**Human PH5CH hepatocytes after long-term interferon-beta selection compared with mock-cultured cells**

Type I interferons such as IFN-beta act through the IFNAR1/IFNAR2 receptor, JAK1 and TYK2 kinases, and STAT1, STAT2 and IRF9 to induce antiviral genes, and they can also slow cell proliferation. Immortalised non-neoplastic PH5CH hepatocytes were kept in IFN-beta for six weeks, which selected a population less sensitive to its growth-inhibitory effect. Mock-treated cells were passaged in parallel, and both were grown for nine days without interferon before whole-cell proteomes were compared by label-free mass spectrometry.

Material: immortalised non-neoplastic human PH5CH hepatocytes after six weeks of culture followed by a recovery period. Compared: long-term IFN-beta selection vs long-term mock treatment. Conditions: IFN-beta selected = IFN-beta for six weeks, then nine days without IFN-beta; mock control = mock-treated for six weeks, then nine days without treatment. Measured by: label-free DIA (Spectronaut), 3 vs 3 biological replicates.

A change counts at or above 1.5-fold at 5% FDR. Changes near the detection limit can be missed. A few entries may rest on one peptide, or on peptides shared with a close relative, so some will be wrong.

Of 7466 proteins compared, 5 were higher and 2 lower in “IFN-beta selected” than in “mock control”.

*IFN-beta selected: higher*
  LSR: 5.5x, 3/3 agree
  SORBS2: 4.5x, 3/3 agree
  CKB: 4.1x, 3/3 agree
  CXADR: 2.5x, 3/3 agree
  KRT18: 1.9x, 3/3 agree

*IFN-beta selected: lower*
  THY1: 3.6x, 2/2 agree
  INA: 2.9x, 3/3 agree

A handful of proteins pass the test for a difference, and none of those listed is a canonical component of interferon signalling. The cell-junction proteins LSR and CXADR, along with SORBS2 and CKB, are higher after selection, while THY1 and alpha-internexin are lower. Each group comes from a single long-term culture, so some differences may reflect which subclones expanded rather than a direct consequence of interferon exposure.